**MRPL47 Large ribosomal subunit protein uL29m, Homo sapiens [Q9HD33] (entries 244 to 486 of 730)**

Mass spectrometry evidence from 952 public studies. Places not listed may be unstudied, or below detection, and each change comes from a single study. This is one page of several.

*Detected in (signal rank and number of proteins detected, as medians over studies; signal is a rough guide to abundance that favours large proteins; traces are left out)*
• SK-N-BE(2) cells (Homo sapiens with Human alphaherpesvirus 3); no. 2100 of 5600 (1 study)
• blood outgrowth endothelial cells; no. 2600 of 8300 (1 study)
• SW1710 cells; no. 1400 of 2500 (1 study)
• NCI-H2030 cells; no. 2100 of 5600 (2 studies, 1500 to 2800)
• MRC-5 cells (Homo sapiens with Simian adenovirus Y25 with Severe acute respiratory syndrome coronavirus 2); no. 2200 of 5900 (1 study)
• T cells; no. 1900 of 4400 (5 studies, 1600 to 2700)
• MOLM-13 cells; no. 2500 of 7600 (2 studies, 2100 to 2900)
• HFFF-TERT fibroblasts (Homo sapiens with human cytomegalovirus); no. 2200 of 5800 (1 study)
• coronary artery endothelial cells; no. 1800 of 3900 (2 studies, 1700 to 1900)
• dermal lymphatic endothelial cells; no. 2000 of 4600 (1 study)
• CD8+ CAR-T cells; no. 2300 of 6400 (1 study)
• pluripotent stem cells; no. 2200 of 5600 (1 study)
• Purkinje cells; no. 1700 of 3400 (1 study)
• HAP1 cells; no. 2400 of 7100 (10 studies, middle half 2000 to 2700)
• iPSC-derived macrophages; no. 2500 of 7200 (2 studies, 2000 to 2900)
• OCI-Ly1 cells; no. 2600 of 7900 (1 study)
• GP2d cells; no. 2300 of 6200 (1 study)
• colorectal tumor; no. 2400 of 7000 (2 studies, 2100 to 2700)
• heart left ventricle; no. 2200 of 5500 (3 studies, 1600 to 2200)
• MRC-5 cells; no. 2200 of 5900 (1 study)
• KYSE-270 cells; no. 2600 of 8300 (1 study)
• TT cells; no. 2600 of 8100 (1 study)
• SK-N-SH cells (Homo sapiens with Severe acute respiratory syndrome coronavirus 2); no. 2000 of 4600 (1 study)
• HFFF2 cells; no. 2400 of 6700 (1 study)
• Ewing sarcoma cells; no. 2500 of 7300 (1 study)
• synovial membrane; no. 2400 of 7000 (1 study)
• SUM159PT cells; no. 2200 of 5600 (5 studies, 1600 to 3000)
• SCaBER cells; no. 2200 of 5400 (1 study)
• BT-474 cells; no. 2200 of 5800 (4 studies, 1800 to 2600)
• pelvis; no. 2200 of 5400 (1 study)
• aortic smooth muscle cells; no. 2100 of 5300 (1 study)
• GAMG cells; no. 2500 of 7000 (2 studies, 1900 to 3000)
• SD-1 cells; no. 2200 of 5700 (1 study)
• OMM2.5 cells; no. 1700 of 3400 (1 study)
• LP-1 cells; no. 2700 of 8100 (1 study)
• 1321N1 cells; no. 3100 of 11000 (1 study)
• H1299 cells; no. 2500 of 7300 (3 studies, 550 to 2800)
• cholangiocytes; no. 2600 of 7500 (1 study)
• breast tumor; no. 2000 of 4600 (3 studies, 1600 to 2600)
• hematopoietic stem cells; no. 1800 of 3500 (1 study)
• bladder cancer cell lines; no. 2100 of 4900 (1 study)
• A549-ACE2 cells (Homo sapiens with Severe acute respiratory syndrome-related coronavirus); no. 2300 of 5700 (1 study)
• SIG-M5 cells; no. 2300 of 5800 (1 study)
• iPSC-derived midbrain dopaminergic neurons; no. 2500 of 6800 (2 studies, 2300 to 2600)
• glioblastoma cells; no. 2500 of 6800 (4 studies, 1400 to 4700)
• skeletal muscle; no. 2000 of 4400 (2 studies, 1600 to 2400)
• intermediate monocytes; no. 1900 of 4100 (1 study)
• DLD-1 cells; no. 2000 of 4600 (7 studies, 230 to 2800)
• KM12L4a cells; no. 2300 of 5600 (1 study)
• kidney tubulointerstitium; no. 2500 of 6800 (1 study)
• retinal pigment epithelium; no. 2500 of 7100 (1 study)
• umbilical vein endothelial cells; no. 2300 of 5600 (4 studies, 1700 to 2500)
• OE19 cells; no. 1700 of 3200 (1 study)
• ME-1 cells; no. 2300 of 5800 (1 study)
• DAOY cells; no. 2300 of 5900 (2 studies, 2200 to 2400)
• liver metastasis; no. 2500 of 7000 (1 study)
• kidney tubular epithelial cells; no. 2900 of 9200 (1 study)
• bile duct; no. 2100 of 4600 (1 study)
• SKOV3-IP1 cells; no. 2400 of 6300 (1 study)
• SK-BR-3 cells; no. 2300 of 5600 (3 studies, 1600 to 3200)
• endothelial cells; no. 2000 of 4300 (1 study)
• acute myeloid leukemia cells; no. 2000 of 4300 (1 study)
• HUVEC; no. 2500 of 6500 (5 studies, 2200 to 2600)
• MDA-MB-231 cells; no. 2300 of 5600 (25 studies, middle half 1800 to 2700)
• SU.86.86 cells; no. 2700 of 7900 (1 study)
• UM-UC-3 cells; no. 2000 of 4100 (2 studies, 1900 to 2000)
• ovarian tumor; no. 2600 of 7300 (3 studies, 2300 to 3200)
• PC-3 cells; no. 2500 of 6600 (8 studies, middle half 2200 to 3000)
• stem cell-derived cerebral organoids; no. 2300 of 5600 (1 study)
• MDA-MB-435 cells; no. 1400 of 2000 (1 study)
• pancreatic β-like cell spheroids; no. 1500 of 2400 (1 study)
• UMRC-2 cells; no. 1500 of 2400 (1 study)
• RT-112 cells; no. 1600 of 2600 (1 study)
• temporal artery; no. 2000 of 4200 (1 study)
• HMC3 cells; no. 2800 of 8100 (2 studies, 2600 to 3000)
• A375 cells; no. 2400 of 6100 (11 studies, middle half 2100 to 2600)
• MKN45 cells; no. 1500 of 2400 (1 study)
• Capan-2 cells; no. 2200 of 4900 (1 study)
• skull; no. 2000 of 4200 (2 studies, 1700 to 2400)
• T47D cells; no. 2000 of 4300 (8 studies, middle half 1800 to 2300)
• Expi293F cells; no. 1800 of 3400 (1 study)
• heart; no. 1900 of 3500 (2 studies, 1700 to 2000)
• kidney cortex; no. 2500 of 6200 (1 study)
• MO3.13 cells; no. 1500 of 2400 (2 studies, 900 to 2200)
• Huh7 cells (Homo sapiens with Severe acute respiratory syndrome coronavirus 2); no. 2400 of 5900 (2 studies, 2400 to 2500)
• Ramos cells; no. 2400 of 5500 (4 studies, 2000 to 2900)
• THP-1 macrophages; no. 2300 of 5200 (6 studies, 1300 to 3000)
• T-REx-293 cells; no. 2700 of 7100 (2 studies, 2400 to 2900)
• 451Lu cells; no. 2000 of 4000 (1 study)
• iPSC-derived myoblasts; no. 2400 of 5700 (1 study)
• prefrontal cortex; no. 2900 of 8500 (1 study)
• WaGa cells (Homo sapiens with Merkel cell polyomavirus); no. 2100 of 4200 (1 study)
• HepaRG cells; no. 1500 of 2200 (2 studies, 1400 to 1600)
• AML cells; no. 2400 of 5800 (4 studies, 1900 to 2700)
• LPS141 cells; no. 2600 of 6600 (1 study)
• ReN-derived astrocytes; no. 1500 of 2300 (1 study)
• QH cells; no. 1900 of 3500 (1 study)
• 293T cells; no. 2400 of 5400 (2 studies, 1700 to 3000)
• hepatocytes; no. 2200 of 4800 (2 studies, 2200 to 2300)
• SK-HEP-1 cells; no. 1900 of 3600 (1 study)
• Flp-In 293 cells; no. 2800 of 7700 (1 study)
• GSC456 glioblastoma stem cells; no. 2700 of 7000 (1 study)
• BT40 cells; no. 2200 of 4600 (1 study)
• PANC-1 and stellate cell co-culture; no. 1500 of 2200 (1 study)
• iPS cells; no. 2700 of 7100 (2 studies, 2600 to 2900)
• Jurkat cells; no. 2600 of 6500 (14 studies, middle half 2500 to 3200)
• LS174T cells; no. 2200 of 4700 (2 studies, 2100 to 2400)
• anterior lens capsule; no. 2400 of 5500 (1 study)
• AML blasts; no. 2500 of 5800 (2 studies, 2400 to 2500)
• OPM-2 cells; no. 2900 of 8100 (1 study)
• stratum corneum; no. 1900 of 3500 (1 study)
• glioblastoma primary cells; no. 1800 of 3200 (1 study)
• OCI-AML5 cells; no. 2500 of 5900 (1 study)
• ChiPS4 cells; no. 2000 of 3900 (1 study)
• BeWo b30 cells; no. 2100 of 4000 (1 study)
• NB4 cells; no. 2300 of 4900 (2 studies, 1900 to 2700)
• liver spheroids; no. 2500 of 5900 (1 study)
• left ventricle; no. 2300 of 5000 (5 studies, 2000 to 3700)
• HFFF2 cells (Homo sapiens with Human betaherpesvirus 5); no. 2700 of 6800 (1 study)
• podocytes; no. 1700 of 2700 (2 studies, 1600 to 1800)
• CD4+CCR6+ T cells; no. 2300 of 5000 (1 study)
• T24 cells; no. 2500 of 5700 (3 studies, 1900 to 2700)
• H9 embryonic stem cells; no. 2200 of 4600 (1 study)
• keratinocytes; no. 2100 of 4200 (4 studies, 2000 to 2300)
• 293T cells (Homo sapiens with Severe acute respiratory syndrome coronavirus 2); no. 2900 of 7600 (1 study)
• colon cancer cells; no. 2600 of 6100 (1 study)
• EOL-1 cells; no. 2600 of 5900 (1 study)
• low-density neutrophils; no. 1900 of 3200 (1 study)
• KG-1 cells; no. 2600 of 6000 (1 study)
• pancreatic cancer cell lines; no. 2000 of 3500 (1 study)
• colon; no. 2200 of 4400 (3 studies, 2100 to 3000)
• U2OS cells; no. 2400 of 5200 (18 studies, middle half 2100 to 2700)
• BJ-5ta cells; no. 2700 of 6400 (1 study)
• PNT1A cells; no. 2500 of 5300 (1 study)
• THP-1 macrophages (Homo sapiens with Vaccinia virus); no. 2900 of 7200 (1 study)
• brain microvascular endothelial cells; no. 2500 of 5300 (3 studies, 2500 to 3600)
• MM6 cells; no. 2600 of 5900 (1 study)
• SKM-1 cells; no. 2600 of 6000 (1 study)
• enteroids; no. 2700 of 6300 (1 study)
• iPSC-derived neurons; no. 2800 of 6800 (6 studies, 2200 to 4400)
• iPSC-derived neural cells; no. 3100 of 8300 (1 study)
• astrocytes; no. 2400 of 4800 (2 studies, 1900 to 2800)
• temporal cortex; no. 2200 of 4300 (1 study)
• Caco-2 cells; no. 2600 of 5700 (4 studies, 880 to 4700)
• peripheral blood AML blasts; no. 2500 of 5500 (1 study)
• vertebra; no. 2600 of 5700 (1 study)
• DKFZ-BT40 cells; no. 2600 of 5600 (1 study)
• Caco-2 cells (Homo sapiens with Severe acute respiratory syndrome coronavirus 2); no. 2400 of 5100 (4 studies, 1700 to 3100)
• HCT-15 cells; no. 2600 of 5900 (2 studies, 2000 to 3300)
• HFFF-TERT fibroblasts (Homo sapiens with Vaccinia virus); no. 2900 of 6900 (2 studies, 2000 to 3700)
• RKO cells; no. 2800 of 6500 (6 studies, 2400 to 3100)
• HFFF-TERT fibroblasts; no. 2900 of 6900 (2 studies, 2000 to 3700)
• Huh7 xenograft tumor (Homo sapiens with Mus musculus); no. 2300 of 4400 (1 study)
• colorectal adenoma; no. 2500 of 5200 (2 studies, 2200 to 2800)
• OCI-AML3 cells; no. 2500 of 5100 (2 studies, 2200 to 2700)
• EGI-1 cells; no. 2600 of 5800 (1 study)
• dermal microvascular endothelial cells; no. 2800 of 6700 (2 studies, 2100 to 3600)
• RS4;11 cells; no. 2700 of 5800 (1 study)
• SNU-423 cells; no. 2800 of 6600 (1 study)
• left atrium; no. 2500 of 5300 (1 study)
• pancreatic duct-like organoids; no. 2500 of 5200 (2 studies, 2400 to 2700)
• cerebral organoids; no. 2900 of 6800 (5 studies, 2300 to 3300)
• pancreatic ductal adenocarcinoma xenograft (Homo sapiens with Mus musculus); no. 1900 of 2800 (1 study)
• neutrophils; no. 1800 of 2500 (1 study)
• NLF cells; no. 2100 of 3600 (1 study)
• craniopharyngioma; no. 2100 of 3600 (1 study)
• skin fibroblasts; no. 2300 of 4400 (5 studies, 1400 to 2500)
• JeKo-1 cells; no. 2600 of 5500 (1 study)
• SET-2 cells; no. 2700 of 5900 (1 study)
• adrenal gland; no. 2900 of 6900 (2 studies, 2900 to 3000)
• hepatocyte spheroids; no. 2000 of 3400 (2 studies, 1900 to 2200)
• A549 cells (Homo sapiens with Influenza B virus); no. 2600 of 5300 (1 study)
• medulloblastoma; no. 3200 of 8200 (1 study)
• esophagus; no. 2700 of 5900 (2 studies)
• K029A cells; no. 2900 of 6600 (1 study)
• hTERT RPE-1 cells; no. 3000 of 7100 (3 studies, 2100 to 3700)
• BT-549 cells; no. 2700 of 5900 (4 studies, 2000 to 4000)
• LX-2 cells; no. 3000 of 7300 (2 studies, 2500 to 3500)
• skin; no. 2400 of 4700 (2 studies, 2300 to 2600)
• HUVEC-CS cells; no. 2700 of 5900 (1 study)
• NBL-S cells; no. 2200 of 3900 (1 study)
• medulloblastoma tumor; no. 3200 of 8300 (1 study)
• SK-MEL-239 cells; no. 2400 of 4700 (1 study)
• skin tumor; no. 2900 of 6500 (1 study)
• peripheral blood leukemia cells; no. 2700 of 5600 (3 studies, 2600 to 2800)
• A-498 cells; no. 3100 of 7400 (1 study)
• renal proximal tubular epithelial cells; no. 3100 of 7500 (1 study)
• OCI cells; no. 1900 of 2900 (1 study)
• KGN cells; no. 2400 of 4600 (2 studies, 2200 to 2600)
• foreskin fibroblasts; no. 3000 of 7200 (1 study)
• iPSC-derived microglia; no. 2900 of 6700 (2 studies, 2100 to 3800)
• pancreatic stellate cells; no. 2300 of 4200 (1 study)
• T-ALL cells; no. 3100 of 7500 (1 study)
• DU145 cells; no. 2800 of 6200 (2 studies, 1900 to 3700)
• bone marrow mesenchymal progenitor cells; no. 2100 of 3500 (1 study)
• MKL-1 cells (Homo sapiens with Merkel cell polyomavirus); no. 2300 of 3900 (1 study)
• OCI-AML2 cells; no. 2800 of 6100 (1 study)
• brainstem organoids; no. 2000 of 3000 (1 study)
• soleus muscle; no. 2500 of 4700 (2 studies, 1500 to 3500)
• thoracic aorta; no. 3000 of 6800 (1 study)
• HepAD38 cells; no. 2400 of 4400 (1 study)
• oral squamous cell carcinoma; no. 2500 of 4600 (1 study)
• LS1034 cells; no. 3200 of 7900 (1 study)
• U1 cells (Homo sapiens with Human immunodeficiency virus 1); no. 2900 of 6400 (1 study)
• C-28/I2 cells; no. 2300 of 3800 (1 study)
• SCC61 cells; no. 2100 of 3300 (1 study)
• DKFZ-BT66 cells; no. 2800 of 5700 (1 study)
• MOLT-4 cells; no. 2700 of 5600 (2 studies, 2100 to 3400)
• pericytes (Homo sapiens with Severe acute respiratory syndrome coronavirus 2); no. 3000 of 6500 (1 study)
• Mono-Mac-6 cells; no. 2800 of 6000 (1 study)
• A549-ACE2 cells (Homo sapiens with Severe acute respiratory syndrome coronavirus 2); no. 2800 of 5700 (3 studies, 2400 to 3200)
• liver; no. 2800 of 5600 (9 studies, middle half 2500 to 3200)
• Mast97 cells; no. 3500 of 8700 (1 study)
• A549-ACE2 cells; no. 2800 of 5700 (3 studies, 2500 to 3000)
• ovarian clear cell carcinoma cells; no. 2900 of 6100 (1 study)
• astrocytes (Homo sapiens with Severe acute respiratory syndrome coronavirus 2); no. 2800 of 5600 (1 study)
• intestinal organoid monolayers (Homo sapiens with microbial community); no. 3000 of 6300 (1 study)
• MAST109 cells; no. 3500 of 8700 (1 study)
• OE33 cells; no. 2500 of 4600 (2 studies, 2400 to 2600)
• Caki-1 cells; no. 2200 of 3400 (1 study)
• MDA-MB-468 cells; no. 2800 of 5600 (5 studies, 1900 to 3300)
• astrocytes (Homo sapiens with Human immunodeficiency virus 1 with Severe acute respiratory syndrome coronavirus 2); no. 2800 of 5600 (1 study)
• adipocytes; no. 2300 of 3700 (2 studies, 2000 to 2600)
• mesenchymal stem cells; no. 3000 of 6300 (3 studies, 1700 to 3100)
• renal proximal tubular epithelial cells (Homo sapiens with BK polyomavirus); no. 3300 of 7500 (1 study)
• IMR-32 cells; no. 2100 of 3200 (1 study)
• HFFF-TERT fibroblasts (Homo sapiens with Human betaherpesvirus 5); no. 3200 of 7000 (2 studies, 2700 to 3600)
• cultured breast cell line; no. 3200 of 6900 (1 study)
• H4 neuroglioma cells; no. 2200 of 3500 (1 study)
• pericytes; no. 3100 of 6500 (1 study)
• Burkitt lymphoma tumor; no. 2700 of 4900 (1 study)
• HMy2.C1R cells; no. 3400 of 7700 (1 study)
• jejunal enterocytes; no. 3000 of 6200 (1 study)
• pancreas; no. 3000 of 6300 (2 studies, 2600 to 3500)
• ML-2 cells; no. 2900 of 5800 (1 study)
• AMO-1 cells; no. 2400 of 3900 (2 studies, 1300 to 3500)
• dermal fibroblasts; no. 3000 of 5800 (6 studies, 1400 to 3600)
• CD34+ hematopoietic stem/progenitor cells; no. 3200 of 7000 (1 study)
• synovial fibroblasts; no. 3000 of 6000 (1 study)
• N/TERT keratinocytes; no. 2700 of 4700 (1 study)
• melanoma; no. 3300 of 7300 (1 study)
• pericytes (Homo sapiens with Human immunodeficiency virus 1 with Severe acute respiratory syndrome coronavirus 2); no. 3100 of 6500 (1 study)
• ERα-CALUX cells; no. 2700 of 4700 (1 study)